NADH-ubiquinone oxidoreductase 75 kDa subunit, mitochondrial (nuo-5) in Caenorhabditis elegans

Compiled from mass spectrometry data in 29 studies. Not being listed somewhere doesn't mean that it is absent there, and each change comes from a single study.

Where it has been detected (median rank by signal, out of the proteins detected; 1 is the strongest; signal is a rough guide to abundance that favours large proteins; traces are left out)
• whole animal [no. 230 of 4700 (4 studies, 120 to 580)]
• intestine [no. 190 of 2100 (1 study)]
• dauer larva [no. 250 of 3100 (1 study)]
• whole organism [no. 290 of 3800 (7 studies, 200 to 470)]
• young adult [no. 260 of 3000 (4 studies, 210 to 310)]
• gonad [no. 250 of 2500 (1 study)]
• larva [no. 320 of 3300 (1 study)]
• whole body [no. 420 of 4700 (7 studies, 180 to 1100)]
• L4 larva [no. 250 of 1700 (1 study)]
• whole worm [no. 300 of 1400 (1 study)]
• germline [no. 260 of 720 (1 study)]
• adult worm [no. 460 of 2100 (1 study)]

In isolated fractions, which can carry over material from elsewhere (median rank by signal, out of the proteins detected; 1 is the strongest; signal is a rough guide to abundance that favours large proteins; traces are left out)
• whole animal, polysomes [no. 63 of 2900 (1 study)]
• whole animal, insoluble fraction [no. 86 of 3900 (1 study)]
• whole-animal lysate, insoluble fraction [no. 240 of 2700 (1 study)]
• whole-animal lysate, soluble fraction [no. 500 of 4000 (1 study)]

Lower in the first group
• adult day 10 vs adult day 1, in single whole adult Caenorhabditis elegans worms: 1.9x (n=10)
• added Sip1 vs no added chaperone, in soluble fraction of lysate from non-synchronized hsp-17 deletion Caenorhabditis elegans heated at 37 °C: 1.7x (n=4)
• day 15 vs day 1 of adulthood, wild type, in whole adult C. elegans worms: 1.5x (n=4)

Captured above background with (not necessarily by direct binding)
• anti-Lys48-linked polyubiquitin IP vs anti-FLAG control IP, in immunoprecipitates from wild-type Caenorhabditis elegans at day 5 of adulthood: 3.4x (n=3)

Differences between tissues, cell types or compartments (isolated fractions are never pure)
• gonad vs intestine, single-worm tissue, in Caenorhabditis elegans: 1.6x lower (n=6)
• gonad vs intestine, tissue pooled from five worms, in Caenorhabditis elegans: 2.7x lower (n=4)
• gonad vs intestine, in Caenorhabditis elegans: 2.2x lower (n=3)